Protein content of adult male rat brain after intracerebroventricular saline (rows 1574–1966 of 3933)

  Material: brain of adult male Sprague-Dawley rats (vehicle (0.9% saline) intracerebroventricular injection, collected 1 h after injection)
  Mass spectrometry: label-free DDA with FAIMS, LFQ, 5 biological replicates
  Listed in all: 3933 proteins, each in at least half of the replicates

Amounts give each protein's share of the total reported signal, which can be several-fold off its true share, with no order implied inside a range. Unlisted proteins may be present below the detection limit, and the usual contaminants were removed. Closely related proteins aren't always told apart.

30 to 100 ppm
  A0A8I6G2H2
  P-type phospholipid transporter (Abcb1a)
  Phosphatidylserine lipase ABHD16A (Abhd16a)
  Active breakpoint cluster region-related protein (Abr)
  3-ketoacyl-CoA thiolase A, peroxisomal (Acaa1a/Acaa1b)
  3-ketoacyl-CoA thiolase, mitochondrial (Acaa2)
  Acetyl-CoA carboxylase 1 (Acaca)
  Medium-chain specific acyl-CoA dehydrogenase, mitochondrial (Acadm)
  Very long-chain specific acyl-CoA dehydrogenase, mitochondrial (Acadvl)
  Acyl-coenzyme A thioesterase 2, mitochondrial (Acot2)
  Fatty acid CoA ligase Acsl3 (Acsl3)
  Acetyl-coenzyme A synthetase (Acss1)
  Propionate--CoA ligase (Acss2)
  Acylphosphatase (Acyp1)
  Adhesion G protein-coupled receptor B3 (Adgrb3)
  ADP-ribosylhydrolase ARH3 (Adprs)
  Arf-GAP with GTPase, ANK repeat and PH domain-containing protein 3 (Agap3)
  Adenosylhomocysteinase (Ahcyl2)
  Jouberin (Ahi1)
  AH receptor-interacting protein (Aip)
  Adenylate kinase 2, mitochondrial (Ak2)
  GTP:AMP phosphotransferase AK3, mitochondrial (Ak3)
  Adenylate kinase 4, mitochondrial (Ak4)
  A-kinase anchor protein 5 (Akap5)
  Delta-1-pyrroline-5-carboxylate dehydrogenase, mitochondrial (Aldh4a1)
  AMP deaminase 2 (Ampd2)
  Ankyrin 1 (Ank1)
  Ankyrin repeat and sterile alpha motif domain-containing protein 1B (Anks1b)
  Anillin (Anln)
  Acidic leucine-rich nuclear phosphoprotein 32 family member B (Anp32b)
  Aminopeptidase N (Anpep)
  Annexin (Anxa7)
  Adaptor related protein complex 3 subunit sigma 1 (Ap3s1)
  Amyloid beta precursor like protein 1 (Aplp1)
  Apolipoprotein A-IV (Apoa4)
  DCC-interacting protein 13-beta (Appl2)
  ADP-ribosylation factor 6 (Arf6)
  Brefeldin A-inhibited guanine nucleotide-exchange protein 2 (Arfgef2)
  Rho GTPase activating protein 1 (Arhgap1)
  Rho GTPase-activating protein 35 (Arhgap35)
  Rho GTPase-activating protein 44 (Arhgap44)
  Armadillo repeat-containing protein 1 (Armc1)
  Cysteine protease ATG4B (Atg4b)
  Sodium/potassium-transporting ATPase subunit beta-3 (Atp1b3)
  Sarcoplasmic/endoplasmic reticulum calcium ATPase 3 (Atp2a3)
  Renin receptor (Atp6ap2)
  AVL9 cell migration associated (Avl9)
  BAG family molecular chaperone regulator 5 (Bag5)
  Large proline-rich protein BAG6 (Bag6)
  Breakpoint cluster region protein (Bcr)
  BolA-like protein 2 (Bola2)
  Phosphoglycerate mutase (Bpgm)
  non-specific serine/threonine protein kinase (Braf)
  Protein BRICK1 (Brk1)
  eIF5-mimic protein 2 (Bzw1)
  Carbonic anhydrase 4 (Ca4)
  Voltage-dependent calcium channel gamma-8 subunit (Cacng8)
  Calcium/calmodulin-dependent protein kinase kinase 2 (Camkk2)
  Histone-arginine methyltransferase CARM1 (Carm1)
  Capping protein regulator and myosin 1 linker 2 (Carmil2)
  Caveolin-1 (Cav1)
  Caveolae-associated protein 1 (Cavin1)
  Cell cycle and apoptosis regulator 2 (Ccar2)
  Mitochondrial potassium channel (Ccdc51)
  Cadherin 11 (Cdh11)
  Cyclin-dependent kinase 5 (Cdk5)
  Phosphatidate cytidylyltransferase 2 (Cds2)
  Centrosomal protein of 76 kDa (Cep76)
  Complement factor H (Cfh)
  Cofilin 2 (Cfl2)
  Coiled-coil-helix-coiled-coil-helix domain containing 10 (Chchd10)
  Chitinase domain-containing protein 1 (Chid1)
  Calcineurin B homologous protein 1 (Chp1)
  Chromatin target of PRMT1 protein (Chtop)
  Cytoskeleton-associated protein 5 (Ckap5)
  Creatine kinase M-type (Ckm)
  Cytoplasmic linker associated protein 1 (Clasp1)
  H(+)/Cl(-) exchange transporter 3 (Clcn3)
  Chloride channel protein (Clcn6)
  Mitochondrial disaggregase (Clpb)
  Clustered mitochondria protein homolog (Cluh)
  UMP-CMP kinase 2, mitochondrial (Cmpk2)
  Connector enhancer of kinase suppressor of ras 2 (Cnksr2)
  Collagen alpha-1(I) chain (Col1a1)
  Catechol O-methyltransferase (Comt)
  Coatomer subunit gamma-1 (Copg1)
  COP9 signalosome subunit 7A (Cops7a)
  COP9 signalosome complex subunit 8 (Cops8)
  Copine-5 (Cpne5)
  C-reactive protein (Crp)
  Crystallin zeta like 1 (Cryzl1)
  Casein kinase II subunit beta (Csnk2b)
  Chondroitin sulfate proteoglycan 4 (Cspg4)
  Chondroitin sulfate proteoglycan 5 (Cspg5)
  Cathepsin B (Ctsb)
  Cortactin-binding protein 2 (Cttnbp2)
  Cullin-5 (Cul5)
  Protein CutA (Cuta)
  NADH-cytochrome b5 reductase 1 (Cyb5r1)
  CYFIP related Rac1 interactor A (Cyria)
  Cytohesin-2 (Cyth2)
  Diacylglycerol lipase-alpha (Dagla)
  Serine/threonine-protein kinase DCLK2 (Dclk2)
  m7GpppX diphosphatase (Dcps)
  Dynactin 3-like 1 (Dctn3)
  RNA helicase (Ddx19a)
  2,4-dienoyl-CoA reductase [(3E)-enoyl-CoA-producing], mitochondrial (Decr1)
  Protein DEK (Dek)
  DENN domain containing 10 (Dennd10)
  Dihydroorotate dehydrogenase (quinone), mitochondrial (Dhodh)
  Disks large-associated protein 3 (Dlgap3)
  DLG associated protein 4 (Dlgap4)
  DnaJ homolog subfamily B member 11 (Dnajb11)
  LOC689593 protein (Dnajb2)
  Inactive dipeptidyl peptidase 10 (Dpp10)
  Dystonin (Dst)
  D-tyrosyl-tRNA(Tyr) deacylase (Dtd1)
  Enoyl-CoA delta isomerase 2 (Eci2)
  Enhancer of mRNA-decapping protein 4 (Edc4)
  Eukaryotic translation initiation factor 3 subunit A (Eif3a)
  Eukaryotic translation initiation factor 3 subunit D (Eif3d)
  Eukaryotic translation initiation factor 3 subunit F (Eif3f)
  Eukaryotic translation initiation factor 3 subunit L (Eif3l)
  Eukaryotic translation initiation factor 4 gamma, 3 (Eif4g3)
  Extracellular leucine-rich repeat and fibronectin type III domain containing 2 (Elfn2)
  ELMO domain containing 1 (Elmod1)
  Protein enabled homolog (Enah)
  Enolase-phosphatase E1 (Enoph1)
  ERI1 exoribonuclease family member 3 (Eri3)
  Erlin-2 (Erlin2)
  ERO1-like protein alpha (Ero1a)
  Extended synaptotagmin-1 (Esyt1)
  Exocyst complex component 3 (Exoc3)
  Exocyst complex component 4 (Exoc4)
  Nuclease EXOG, mitochondrial (Exog)
  FERM, ARHGEF and pleckstrin domain-containing protein 1 (Farp1)
  Protocadherin Fat 2 (Fat2)
  Farnesyl pyrophosphate synthase (Fdps)
  Ferrochelatase (Fech)
  Fetuin-B (Fetub)
  FHF complex subunit HOOK-interacting protein 1B (Fhip1b)
  Mitochondrial fission 1 protein (Fis1)
  Peptidyl-prolyl cis-trans isomerase (Fkbp3)
  Filamin B (Flnb)
  Formin 2 (Fmn2)
  Glutamate carboxypeptidase 2 (Folh1)
  FRY microtubule binding protein (Fry)
  Far upstream element binding protein 3 (Fubp3)
  RIKEN cDNA D430041D05 gene like (G2)
  Ras GTPase-activating protein-binding protein 2 (G3bp2)
  Glutamate decarboxylase 1 (Gad1)
  Guanidinoacetate N-methyltransferase (Gamt)
  Growth arrest-specific protein 7 (Gas7)
  Golgi brefeldin A resistant guanine nucleotide exchange factor 1 (Gbf1)
  Glutamate--cysteine ligase catalytic subunit (Gclc)
  Lysophospholipase D GDPD1 (Gdpd1)
  Elongation factor G, mitochondrial (Gfm1)
  PDZ domain-containing protein GIPC1 (Gipc1)
  Golgi apparatus protein 1 (Glg1)
  GMP reductase 1 (Gmpr)
  Guanine nucleotide-binding protein subunit alpha-13 (Gna13)
  G protein subunit gamma 13 (Gng13)
  Glucosamine-6-phosphate isomerase (Gnpda1)
  GPRIN family member 3 (Gprin3)
  Alanine aminotransferase 1 (Gpt)
  Glyoxylate reductase/hydroxypyruvate reductase (Grhpr)
  Glutamate receptor 1 (Gria1)
  Glutamate receptor ionotropic, NMDA 2B (Grin2b)
  Metabotropic glutamate receptor 3 (Grm3)
  Glutathione S-transferase alpha-4 (Gsta4)
  Glutathione S-transferase kappa 1 (Gstk1)
  Glutathione S-transferase, theta 3 (Gstt3)
  Guanylate kinase (Guk1)
  Core histone macro-H2A (H2afy2)
  HBS1-like protein (Hbs1l)
  HECT domain E3 ubiquitin protein ligase 4 (Hectd4)
  HECT-type E3 ubiquitin transferase (Hecw2)
  Probable E3 ubiquitin-protein ligase HERC4 (Herc4)
  Non-histone chromosomal protein HMG-17 (Hmgn2)
  Histidine-rich glycoprotein (Hrg)
  Peroxisomal multifunctional enzyme type 2 (Hsd17b4)
  Hydroxysteroid dehydrogenase-like protein 2 (Hsdl2)
  Huntingtin (Htt)
  Interleukin enhancer-binding factor 2 (Ilf2)
  Importin 9 (Ipo9)
  IQ motif and Sec7 domain ArfGEF 2 (Iqsec2)
  IQ motif and SEC7 domain-containing protein 3 (Iqsec3)
  T-cell immunomodulatory protein (Itfg1)
  Integrin beta-1 (Itgb1)
  Integral membrane protein 2C (Itm2c)
  Junction plakoglobin (Jup)
  Kv channel-interacting protein 4 (Kcnip4)
  Kinesin-like protein KIF1A (Kif1a)
  GTPase KRas (Kras)
  Kinectin 1 (Ktn1)
  Kynurenine--oxoglutarate transaminase 3 (Kyat3)
  Galectin (Lgalsl)
  Leucine-rich repeat LGI family, member 3 (Lgi3)
  Lethal(2) giant larvae protein homolog 1 (Llgl1)
  Protein ERGIC-53 (Lman1)
  Lamin B2 (Lmnb2)
  LOC682489
  Leucine rich repeat containing 40 (Lrrc40)
  RNA-binding protein Luc7-like (Luc7l2)
  Protein LZIC (Lzic)
  Cation-dependent mannose-6-phosphate receptor (M6pr)
  T-kininogen 1 (Map1)
  mitogen-activated protein kinase kinase (Map2k6)
  Cell surface glycoprotein MUC18 (Mcam)
  Methylcrotonoyl-CoA carboxylase beta chain, mitochondrial (Mccc2)
  Malic enzyme (Me2)
  Calcium uptake protein 1, mitochondrial (Micu1)
  Misshapen-like kinase 1 (Mink1)
  Modulator of VRAC current 1 (Mlc1)
  Methylmalonyl-CoA mutase, mitochondrial (Mmut)
  Myelin-associated oligodendrocyte basic protein (Mobp)
  Protein MON2 homolog (Mon2)
  Myosin phosphatase Rho-interacting protein (Mprip)
  Monofunctional C1-tetrahydrofolate synthase, mitochondrial (Mthfd1l)
  Myotubularin-related protein 9 (Mtmr9)
  Myosin regulatory light polypeptide 9 (Myl9)
  NEDD8-activating enzyme E1 regulatory subunit (Nae1)
  Nucleosome assembly protein 1-like 5 (Nap1l5)
  Asparagine--tRNA ligase, cytoplasmic (Nars1)
  Neuron navigator 1 (Nav1)
  ATP-dependent (S)-NAD(P)H-hydrate dehydratase (Naxd)
  NAD(P)H-hydrate epimerase (Naxe)
  BOS complex subunit NCLN (Ncln)
  Protein NDRG1 (Ndrg1)
  NADH dehydrogenase [ubiquinone] 1 beta subcomplex subunit 11, mitochondrial (Ndufb11)
  NADH dehydrogenase [ubiquinone] 1 beta subcomplex subunit 3 (Ndufb3)
  Lasp-2 (Nebl)
  N-terminal EF-hand calcium-binding protein 1 (Necab1)
  Neogenin (Neo1)
  Na(+)/H(+) exchange regulatory cofactor NHE-RF2 (Nherf2)
  NLR family member X1 (Nlrx1)
  NAD(P) transhydrogenase, mitochondrial (Nnt)
  Non-POU domain-containing octamer-binding protein (Nono)
  Nitric oxide synthase 1 (Nos1)
  Nuclear protein localization protein 4 homolog (Nploc4)
  Neuronal pentraxin-1 (Nptx1)
  Nuclear receptor-binding protein (Nrbp1)
  Neuritin (Nrn1)
  BDNF/NT-3 growth factors receptor (Ntrk2)
  NudC domain containing 3 (Nudcd3)
  Bis(5'-nucleosyl)-tetraphosphatase [asymmetrical] (Nudt2)
  Diphosphoinositol polyphosphate phosphohydrolase 1 (Nudt3)
  Nuclear mitotic apparatus protein 1 (Numa1)
  Alpha-1-acid glycoprotein (Orm1)
  Palmdelphin (Palmd)
  4'-phosphopantetheine phosphatase (Pank4)
  Propionyl-CoA carboxylase alpha chain, mitochondrial (Pcca)
  Prenylcysteine oxidase 1 (Pcyox1)
  28 kDa heat- and acid-stable phosphoprotein (Pdap1)
  Dual specificity calcium/calmodulin-dependent 3',5'-cyclic nucleotide phosphodiesterase 1B (Pde1b)
  3',5'-cyclic-AMP phosphodiesterase 4B (Pde4b)
  Sister chromatid cohesion protein PDS5 homolog B (Pds5b)
  Peroxisomal membrane protein PEX14 (Pex14)
  Phosphoglucomutase 2-like 1 (Pgm2l1)
  Phosphatidylinositol 4-kinase alpha (Pi4ka)
  Phosphatidylinositol 5-phosphate 4-kinase type-2 alpha (Pip4k2a)
  Membrane-associated phosphatidylinositol transfer protein 1 (Pitpnm1)
  Pitrilysin metalloproteinase 1 (Pitrm1)
  1-phosphatidylinositol 4,5-bisphosphate phosphodiesterase beta-4 (Plcb4)
  Plasminogen (Plg)
  Plexin-B2 (Plxnb2)
  NADPH--cytochrome P450 reductase (Por)
  inorganic diphosphatase (Ppa2)
  PTPRF interacting protein alpha 2 (Ppfia2)
  Protein phosphatase methylesterase 1 (Ppme1)
  Protein phosphatase 1 regulatory subunit 12A (Ppp1r12a)
  Protein phosphatase 1 regulatory subunit 21 (Ppp1r21)
  Neurabin-1 (Ppp1r9a)
  Serine/threonine-protein phosphatase 2A 56 kDa regulatory subunit (Ppp2r5a)
  Serine/threonine-protein phosphatase 2B catalytic subunit beta isoform (Ppp3cb)
  Protein phosphatase 6, regulatory subunit 2 (Ppp6r2)
  Protein kinase AMP-activated non-catalytic subunit gamma 2 (Prkag2)
  cAMP-dependent protein kinase type I-beta regulatory subunit (Prkar1b)
  Proline-rich transmembrane protein 1 (Prrt1)
  Proteasome subunit alpha type-2 (Psma2)
  Proteasome subunit alpha type-3 (Psma3)
  Proteasome activator complex subunit 1 (Psme1)
  Proteasome activator complex subunit 2 (Psme2)
  Protein-tyrosine kinase 2-beta (Ptk2b)
  Receptor-type tyrosine-protein phosphatase S (Ptprs)
  Pyrroline-5-carboxylate reductase 2 (Pycr2)
  Ras-related protein Rab-18 (Rab18)
  Ras-related protein Rab-21 (Rab21)
  Ras-related protein Rab-23 (Rab23)
  RAB24, member RAS oncogene family (Rab24)
  Ras-related protein Rab-9A (Rab9a)
  small monomeric GTPase (Rab9b)
  Guanine nucleotide exchange factor MSS4 (Rabif)
  Ras-related protein Rap-2b (Rap2b)
  RAS protein activator like 1 (Rasal1)
  RAS protein activator like 2 (Rasal2)
  Histone-binding protein RBBP7 (Rbbp7)
  RNA-binding protein 8A (Rbm8a)
  Radixin (Rdx)
  RAB11-binding protein RELCH (Relch)
  Raftlin family member 2 (Rftn2)
  Regulator of G-protein signaling 10 (Rgs10)
  Protein XRP2 (Rp2)
  Large ribosomal subunit protein uL13 (Rpl13a)
  Ribosomal protein L22-like 2 (Rpl22l2)
  Large ribosomal subunit protein eL30 (Rpl30)
  Large ribosomal subunit protein eL34 (Rpl34)
  Large ribosomal subunit protein uL18 (Rpl5)
  Ab2-073 (Rpl7-ps3)
  Small ribosomal subunit protein uS19 (Rps15)
  Small ribosomal subunit protein uS7 (Rps5)
  Ribosomal protein S6 kinase alpha-1 (Rps6ka1)
  Phosphatidylinositol-3-phosphatase SAC1 (Sacm1l)
  Sacsin molecular chaperone (Sacs)
  Small COPII coat GTPase SAR1B (Sar1b)
  SAP domain-containing ribonucleoprotein (Sarnp)
  Serine--tRNA ligase, mitochondrial (Sars2)
  SET binding factor 1 (Sbf1)
  Protein SCAI (Scai)
  Sec61b
  Serine (or cysteine) proteinase inhibitor, clade A, member 3C (Serpina3c)
  Serpin H1 (Serpinh1)
  Histone-lysine N-methyltransferase SETD7 (Setd7)
  Splicing factor 1 (Sf1)
  Splicing factor 3A subunit 1 (Sf3a1)
  Small G protein signaling modulator 1 (Sgsm1)
  Small glutamine-rich tetratricopeptide repeat-containing protein alpha (Sgta)
  Small glutamine-rich tetratricopeptide repeat-containing protein beta (Sgtb)
  SH3 domain-binding glutamic acid-rich-like protein 1 (Sh3bgrl)
  Endophilin-A3 (Sh3gl3)
  Monocarboxylate transporter 1 (Slc16a1)
  Excitatory amino acid transporter 4 (Slc1a6)
  Sodium/potassium/calcium exchanger 2 (Slc24a2)
  Mitochondrial dicarboxylate carrier (Slc25a10)
  Mitochondrial adenyl nucleotide antiporter SLC25A25 (Slc25a25)
  Mitochondrial outer membrane protein SLC25A46 (Slc25a46)
  Arachidonate--CoA ligase (Slc27a4)
  Sodium-dependent proline transporter (Slc6a7)
  Large neutral amino acids transporter small subunit 1 (Slc7a5)
  Sodium/hydrogen exchanger 6 (Slc9a6)
  Structural maintenance of chromosomes protein (Smc3)
  Sorting nexin-1 (Snx1)
  Sorting nexin 12 (Snx12)
  Sorting nexin-2 (Snx2)
  Sorting nexin-5 (Snx5)
  Sorting nexin (Snx6)
  Sorbin and SH3 domain-containing protein 2 (Sorbs2)
  Sepiapterin reductase (Spr)
  Sprouty-related protein with EVH-1 domain 1 (Spred1)
  Lupus La protein homolog (Ssb)
  Striatin-3 (Strn3)
  Striatin 4 (Strn4)
  Syntaxin 16 (Stx16)
  Syntaxin-6 (Stx6)
  Syntaxin-8 (Stx8)
  Syntaxin-binding protein 5 (Stxbp5)
  Syntaxin binding protein 5L (Stxbp5l)
  Succinyl-CoA ligase subunit beta (Suclg2)
  Transcription elongation factor SPT5 (Supt5h)
  ATP-dependent RNA helicase SUPV3L1, mitochondrial (Supv3l1)
  Synaptic vesicle 2-related protein (Svop)
  Synapsin-3 (Syn3)
  Synaptojanin-2-binding protein (Synj2bp)
  Synaptoporin (Synpr)
  Protein TANC2 (Tanc2)
  TBC1 domain family member 13 (Tbc1d13)
  Mitochondrial import inner membrane translocase subunit Tim8 B (Timm8b)
  Tight junction protein 2 (Tjp2)
  Triokinase/FMN cyclase (Tkfc)
  Talin 1 (Tln1)
  protein disulfide-isomerase (Tmx3)
  Mitochondrial import receptor subunit TOM34 (Tomm34)
  Torsin-1A (Tor1a)
  Trafficking protein particle complex subunit 3 (Trappc3)
  CCA tRNA nucleotidyltransferase 1, mitochondrial (Trnt1)
  Tubulin alpha-8 chain (Tuba8)
  Tubulin beta chain (Tubb1)
  Thioredoxin reductase 1, cytoplasmic (Txnrd1)
  Ubiquitin associated protein 2-like (Ubap2l)
  NEDD8-conjugating enzyme UBE2F (Ube2f)
  Ubiquitin-conjugating enzyme E2K (Ube2k)
  Ubiquitin-like protein 4A (Ubl4a)
  UBX domain protein 6 (Ubxn6)
  UDP-glucose:glycoprotein glucosyltransferase 1 (Uggt1)
  Ubiquitin carboxyl-terminal hydrolase 7 (Usp7)
  Synaptic vesicle membrane protein VAT-1 homolog (Vat1)
  Vacuolar protein sorting-associated protein 11 homolog (Vps11)
  Vacuolar protein sorting-associated protein 45 (Vps45)
  WASH complex subunit 2 (Washc2)
  WD repeat-containing protein 44 (Wdr44)
  Exportin 7 (Xpo7)
  Zinc finger Ran-binding domain-containing protein 2 (Zranb2)
  Outer kinetochore KNL1 complex subunit ZWINT (Zwint)